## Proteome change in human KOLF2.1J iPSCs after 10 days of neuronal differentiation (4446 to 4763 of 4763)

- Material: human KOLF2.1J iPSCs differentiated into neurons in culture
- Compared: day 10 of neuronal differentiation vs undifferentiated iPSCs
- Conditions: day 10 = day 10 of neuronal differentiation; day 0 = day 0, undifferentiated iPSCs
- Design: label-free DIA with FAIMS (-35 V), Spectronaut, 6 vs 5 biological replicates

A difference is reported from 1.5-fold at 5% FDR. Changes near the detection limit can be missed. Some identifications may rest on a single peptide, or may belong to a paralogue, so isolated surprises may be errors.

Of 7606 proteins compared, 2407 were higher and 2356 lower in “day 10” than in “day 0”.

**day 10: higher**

| symbol | fold | q |
| --- | --- | --- |
| PKM | 1.7x | 3e-07 |
| H1-5 | 1.7x | 6e-06 |
| PEBP1 | 1.7x | 0.0003 |
| GFM2 | 1.7x | 9e-06 |
| RING1 | 1.7x | 0.001 |
| GUF1 | 1.7x | 2e-06 |
| AP2B1 | 1.7x | 1e-07 |
| SLC12A6 | 1.7x | 0.03 |
| COPS4 | 1.7x | 0.0002 |
| ZNF501 | 1.7x | 0.02 |
| SURF1 | 1.7x | 2e-05 |
| NDUFA13 | 1.7x | 0.003 |
| FEM1B | 1.7x | 0.02 |
| RNF146 | 1.7x | 0.0001 |
| DCP1A | 1.7x | 0.004 |
| VPS39 | 1.7x | 6e-06 |
| PTGR1 | 1.7x | 4e-05 |
| MT-CO2 | 1.6x | 0.008 |
| MAP1S | 1.6x | 3e-07 |
| WDR81 | 1.6x | 0.0003 |
| PAXX | 1.6x | 0.0002 |
| ATP6V1G2 | 1.6x | 0.01 |
| STRADA | 1.6x | 0.01 |
| SLAIN1 | 1.6x | 0.0001 |
| ZDHHC4 | 1.6x | 0.01 |
| PREPL | 1.6x | 2e-05 |
| PMEL | 1.6x | 0.0003 |
| ECHS1 | 1.6x | 3e-07 |
| BCKDHB | 1.6x | 1e-05 |
| TBL2 | 1.6x | 4e-07 |
| VPS25 | 1.6x | 0.02 |
| TPI1 | 1.6x | 2e-07 |
| KDM5A | 1.6x | 8e-05 |
| GLT8D1 | 1.6x | 0.02 |
| RPTOR | 1.6x | 0.0003 |
| EXOG | 1.6x | 0.04 |
| SNX12 | 1.6x | 0.0001 |
| CCDC51 | 1.6x | 2e-05 |
| MTX3 | 1.6x | 0.0001 |
| HADHA | 1.6x | 2e-07 |
| DICER1 | 1.6x | 6e-06 |
| R3HCC1 | 1.6x | 3e-06 |
| RABL6 | 1.6x | 1e-06 |
| CCDC85C | 1.6x | 4e-06 |
| ABHD14B | 1.6x | 0.001 |
| INSR | 1.6x | 0.002 |
| SEPTIN2 | 1.6x | 6e-08 |
| ARF5 | 1.6x | 0.009 |
| NFE2L2 | 1.6x | 0.0002 |
| ERCC6 | 1.6x | 0.0002 |
| GALT | 1.6x | 0.0001 |
| SH3GLB2 | 1.6x | 3e-06 |
| HSPE1 | 1.6x | 0.0009 |
| FBXO16 | 1.6x | 0.05 |
| ALG5 | 1.6x | 3e-07 |
| AP3D1 | 1.6x | 5e-07 |
| RAB39A | 1.6x | 2e-05 |
| EXOC4 | 1.6x | 4e-07 |
| PGBD5 | 1.6x | 0.004 |
| HDHD3 | 1.6x | 0.01 |
| UCKL1 | 1.6x | 0.03 |
| EIF4G3 | 1.6x | 8e-07 |
| SMYD3 | 1.6x | 0.0004 |
| ORC1 | 1.6x | 0.008 |
| CALCOCO2 | 1.6x | 0.005 |
| DENND2B | 1.6x | 6e-05 |
| LACTB | 1.6x | 0.0004 |
| CAP1 | 1.6x | 1e-06 |
| SMAP1 | 1.6x | 6e-08 |
| ARG2 | 1.6x | 1e-06 |
| CARM1 | 1.6x | 9e-06 |
| SERGEF | 1.6x | 0.0003 |
| SPAST | 1.6x | 5e-06 |
| GLS | 1.6x | 6e-08 |
| ZDHHC3 | 1.6x | 0.003 |
| LARP7 | 1.6x | 1e-07 |
| DIP2A | 1.6x | 0.0005 |
| NCOA2 | 1.6x | 0.0008 |
| GAPVD1 | 1.6x | 1e-06 |
| GARRE1 | 1.6x | 9e-05 |
| ALDH7A1 | 1.6x | 0.0002 |
| UBQLN1 | 1.6x | 0.0001 |
| ADPRS | 1.6x | 1e-06 |
| INPP5A | 1.6x | 0.02 |
| KAT6B | 1.6x | 0.01 |
| TSC2 | 1.6x | 4e-07 |
| MSL3 | 1.6x | 0.003 |
| MFHAS1 | 1.6x | 0.005 |
| SAMD1 | 1.6x | 0.007 |
| CNP | 1.6x | 2e-07 |
| PTP4A2 | 1.6x | 0.004 |
| MRPS17 | 1.6x | 0.004 |
| AP1B1 | 1.6x | 2e-07 |
| RMDN3 | 1.6x | 1e-06 |
| DIABLO | 1.6x | 0.0004 |
| TP53BP1 | 1.6x | 0.0001 |
| SLC35F6 | 1.6x | 0.009 |
| CISD2 | 1.6x | 9e-06 |
| NANS | 1.6x | 6e-07 |
| SDHA | 1.6x | 2e-07 |
| MACO1 | 1.6x | 0.003 |
| NDUFA9 | 1.6x | 0.0001 |
| IMPDH1 | 1.6x | 4e-05 |
| KMT2A | 1.6x | 0.0003 |
| PDIA5 | 1.6x | 9e-06 |
| SEPTIN4 | 1.6x | 0.03 |
| MDH2 | 1.6x | 1e-07 |
| HARS1 | 1.6x | 2e-05 |
| TET3 | 1.6x | 0.05 |
| EXOC7 | 1.6x | 0.0001 |
| ENO3 | 1.6x | 0.001 |
| UBXN6 | 1.6x | 0.0001 |
| RASGRP2 | 1.6x | 0.005 |
| ACOT8 | 1.6x | 0.002 |
| RAB5A | 1.6x | 2e-05 |
| NHLRC2 | 1.6x | 4e-06 |
| RBSN | 1.6x | 0.0007 |
| BAX | 1.6x | 0.0007 |
| TNFRSF10B | 1.6x | 0.003 |
| PNPLA8 | 1.6x | 0.006 |
| NT5C | 1.6x | 0.01 |
| CEMIP2 | 1.6x | 2e-07 |
| CSK | 1.6x | 0.001 |
| ARMC1 | 1.6x | 0.004 |
| SRSF7 | 1.6x | 0.02 |
| PLXNB1 | 1.6x | 1e-05 |
| PTPA | 1.6x | 2e-06 |
| PAK1 | 1.6x | 2e-07 |
| NDUFA6 | 1.6x | 0.001 |
| TRIM21 | 1.6x | 2e-06 |
| ALG2 | 1.6x | 0.0002 |
| GAB1 | 1.6x | 0.005 |
| CZIB | 1.6x | 0.02 |
| NISCH | 1.6x | 2e-05 |
| ANKAR | 1.6x | 0.02 |
| ERGIC1 | 1.6x | 0.0002 |
| PARP16 | 1.6x | 0.001 |
| PNPLA4 | 1.6x | 6e-05 |
| ATP5MK | 1.6x | 0.004 |
| CARS2 | 1.6x | 5e-05 |
| UFC1 | 1.6x | 0.0003 |
| BLTP3A | 1.6x | 0.02 |
| NF1 | 1.6x | 7e-05 |
| SH3PXD2B | 1.5x | 2e-05 |
| SGPP1 | 1.5x | 0.01 |
| PIGQ | 1.5x | 0.05 |
| H4C1 | 1.5x | 4e-05 |
| GCAT | 1.5x | 0.0003 |
| VPS51 | 1.5x | 4e-05 |
| VPS33A | 1.5x | 0.0002 |
| NDUFS1 | 1.5x | 3e-06 |
| LRRC14 | 1.5x | 0.001 |
| POMK | 1.5x | 0.001 |
| ARF3/ARF1 | 1.5x | 6e-06 |
| STRIP1 | 1.5x | 2e-06 |
| CHAMP1 | 1.5x | 6e-06 |
| CISD1 | 1.5x | 7e-05 |
| ADAM11 | 1.5x | 4e-05 |
| PSMD6 | 1.5x | 0.006 |
| NUTF2 | 1.5x | 0.03 |
| BRD1 | 1.5x | 2e-05 |
| PCK2 | 1.5x | 2e-07 |
| POLG2 | 1.5x | 0.004 |
| LSM6 | 1.5x | 0.002 |
| VKORC1 | 1.5x | 7e-07 |
| YWHAE | 1.5x | 0.0008 |
| JUND | 1.5x | 0.005 |
| OGT | 1.5x | 8e-07 |
| FAM76B | 1.5x | 0.0009 |
| ZFP62 | 1.5x | 0.008 |
| THOP1 | 1.5x | 2e-06 |
| TMED7 | 1.5x | 0.002 |
| CRK | 1.5x | 1e-06 |
| SEL1L | 1.5x | 0.03 |
| TMX3 | 1.5x | 2e-06 |
| ROCK1 | 1.5x | 0.002 |
| TERF2 | 1.5x | 2e-06 |
| DENND5A | 1.5x | 0.005 |
| FAF2 | 1.5x | 2e-06 |
| ANK1 | 1.5x | 0.002 |
| PTPRA | 1.5x | 0.0002 |
| FOXRED1 | 1.5x | 0.03 |
| ISCA1 | 1.5x | 6e-05 |
| ZDHHC5 | 1.5x | 3e-05 |
| ODF2 | 1.5x | 0.01 |
| SHMT2 | 1.5x | 2e-05 |
| DBN1 | 1.5x | 3e-06 |
| DENR | 1.5x | 0.0003 |
| TMED5 | 1.5x | 0.03 |
| POGLUT2 | 1.5x | 0.02 |
| AIDA | 1.5x | 9e-06 |
| SLC25A1 | 1.5x | 3e-06 |
| ZBED4 | 1.5x | 0.02 |
| KAT5 | 1.5x | 0.01 |
| ATP5PD | 1.5x | 0.001 |
| SEC23A | 1.5x | 2e-05 |
| AGTPBP1 | 1.5x | 0.0009 |

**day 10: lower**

| gene name | fold | q |
| --- | --- | --- |
| DVL2 | 1.6x | 0.0001 |
| RACK1 | 1.6x | 2e-07 |
| DKC1 | 1.6x | 6e-08 |
| UPF1 | 1.6x | 5e-06 |
| WDR35 | 1.6x | 0.004 |
| SMG6 | 1.6x | 3e-06 |
| STK25 | 1.6x | 3e-06 |
| XPO6 | 1.6x | 7e-06 |
| GNPDA1 | 1.6x | 2e-07 |
| DDX23 | 1.6x | 4e-06 |
| SELENOH | 1.6x | 0.02 |
| SMC5 | 1.6x | 0.0003 |
| FTSJ3 | 1.6x | 6e-07 |
| MGMT | 1.6x | 0.02 |
| MTG2 | 1.6x | 0.001 |
| ZNF24 | 1.6x | 0.02 |
| COQ8B | 1.6x | 9e-05 |
| ACTL6A | 1.6x | 0.0001 |
| AQR | 1.6x | 0.0001 |
| SUGP1 | 1.6x | 0.0009 |
| CLIC4 | 1.6x | 6e-05 |
| RBM6 | 1.6x | 9e-06 |
| RDH14 | 1.6x | 0.002 |
| ZNRF1 | 1.6x | 0.003 |
| TRIM9 | 1.6x | 0.05 |
| ALKBH3 | 1.6x | 0.0006 |
| SEPTIN8 | 1.6x | 0.0003 |
| VPS13D | 1.6x | 0.01 |
| YPEL5 | 1.6x | 0.0008 |
| MTCL1 | 1.6x | 0.01 |
| RPUSD3 | 1.6x | 0.0004 |
| MTERF4 | 1.6x | 0.006 |
| OCIAD2 | 1.6x | 0.02 |
| ERF | 1.6x | 0.005 |
| NDUFAF2 | 1.6x | 0.001 |
| CYFIP1 | 1.6x | 0.002 |
| SRP68 | 1.6x | 5e-08 |
| GOLGB1 | 1.6x | 8e-05 |
| PSMG3 | 1.6x | 0.0003 |
| BZW1 | 1.6x | 0.01 |
| L2HGDH | 1.6x | 1e-06 |
| XRCC6 | 1.6x | 3e-07 |
| CHD6 | 1.5x | 0.002 |
| PTRH2 | 1.5x | 0.005 |
| DEGS1 | 1.5x | 0.03 |
| DAD1 | 1.5x | 8e-07 |
| IFT172 | 1.5x | 0.002 |
| ZMIZ1 | 1.5x | 0.0002 |
| RBM33 | 1.5x | 7e-06 |
| GABPB1 | 1.5x | 0.03 |
| CWC15 | 1.5x | 0.0009 |
| ZMYND8 | 1.5x | 8e-07 |
| C8orf33 | 1.5x | 0.03 |
| ACLY | 1.5x | 9e-07 |
| PAPOLA | 1.5x | 6e-05 |
| EIF3B | 1.5x | 1e-05 |
| PPP4R3A | 1.5x | 1e-05 |
| USO1 | 1.5x | 1e-05 |
| CELF1 | 1.5x | 0.04 |
| SMARCD1 | 1.5x | 0.0002 |
| TIAL1 | 1.5x | 9e-06 |
| MRGBP | 1.5x | 0.02 |
| MAU2 | 1.5x | 0.0002 |
| HSPH1 | 1.5x | 3e-06 |
| ARHGAP17 | 1.5x | 6e-05 |
| FBXO21 | 1.5x | 0.02 |
| U2AF1 | 1.5x | 0.008 |
| GPT2 | 1.5x | 7e-07 |
| BIRC6 | 1.5x | 1e-06 |
| QRSL1 | 1.5x | 8e-06 |
| FLAD1 | 1.5x | 5e-05 |
| SLC49A4 | 1.5x | 0.008 |
| NOP10 | 1.5x | 0.01 |
| ZNF219 | 1.5x | 7e-07 |
| DHCR24 | 1.5x | 7e-07 |
| PARD3 | 1.5x | 1e-06 |
| AMACR | 1.5x | 0.0001 |
| WDR70 | 1.5x | 0.01 |
| SRBD1 | 1.5x | 7e-06 |
| ZFYVE21 | 1.5x | 0.009 |
| MRPL11 | 1.5x | 9e-07 |
| PRPSAP1 | 1.5x | 0.0007 |
| THOC3 | 1.5x | 0.001 |
| RDX | 1.5x | 1e-06 |
| ALDH1B1 | 1.5x | 0.02 |
| FBXO7 | 1.5x | 1e-06 |
| GLRX3 | 1.5x | 4e-06 |
| SF3B2 | 1.5x | 7e-05 |
| MAPKAPK2 | 1.5x | 0.003 |
| PIGG | 1.5x | 5e-06 |
| PQBP1 | 1.5x | 0.007 |
| ZNF184 | 1.5x | 0.006 |
| SRSF9 | 1.5x | 0.0005 |
| VPS4B | 1.5x | 5e-05 |
| MAD1L1 | 1.5x | 3e-06 |
| ZNF784 | 1.5x | 0.03 |
| WDFY1 | 1.5x | 0.0003 |
| PRPS1 | 1.5x | 2e-06 |
| SCLY | 1.5x | 1e-05 |
| TRMT5 | 1.5x | 5e-06 |
| SYMPK | 1.5x | 4e-05 |
| MED16 | 1.5x | 7e-06 |
| RARS1 | 1.5x | 3e-08 |
| TIMM29 | 1.5x | 0.002 |
| POFUT1 | 1.5x | 0.0001 |
| RBBP6 | 1.5x | 7e-06 |
| CWC25 | 1.5x | 0.03 |
| ME1 | 1.5x | 0.0001 |
| HNRNPAB | 1.5x | 0.0005 |
| STX17 | 1.5x | 0.002 |
| PAN3 | 1.5x | 0.009 |
| EEF1G | 1.5x | 4e-06 |
| ZNF574 | 1.5x | 0.0001 |
| FNBP4 | 1.5x | 0.01 |
| GIPC1 | 1.5x | 0.0001 |
| SLC25A26 | 1.5x | 0.04 |
| TNPO3 | 1.5x | 7e-06 |
| KANSL3 | 1.5x | 0.002 |
| SRRM1 | 1.5x | 3e-07 |
| POLR2I | 1.5x | 0.05 |
| MED25 | 1.5x | 0.002 |